Schizosaccharomyces pombe Glyceraldehyde-3-phosphate dehydrogenase 1 (tdh1)

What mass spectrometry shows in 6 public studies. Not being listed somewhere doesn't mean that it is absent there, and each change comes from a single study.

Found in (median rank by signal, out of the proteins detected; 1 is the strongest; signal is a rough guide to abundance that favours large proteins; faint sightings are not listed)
  cultured cells  no. 2 of 1800 (4 studies, 1 to 19)

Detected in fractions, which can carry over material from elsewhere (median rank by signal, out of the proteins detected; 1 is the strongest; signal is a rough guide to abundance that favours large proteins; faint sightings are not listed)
  cultured cells, culture medium  no. 11 of 2800 (1 study)

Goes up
  phosphate-free medium for 4 h vs before starvation [Schizosaccharomyces pombe whole-cell lysates]: 1.3×
  phosphate-free medium for 8 h vs before starvation [Schizosaccharomyces pombe whole-cell lysates]: 1.9×
  phosphate-free medium for 12 h vs before starvation [Schizosaccharomyces pombe whole-cell lysates]: 1.8×
  phosphate-free medium for 24 h vs before starvation [Schizosaccharomyces pombe whole-cell lysates]: 1.7×
  phosphate starvation for 12 h vs phosphate-replete medium [culture medium of Schizosaccharomyces pombe cells grown in defined synthetic medium for 12 h]: 2× (n=3)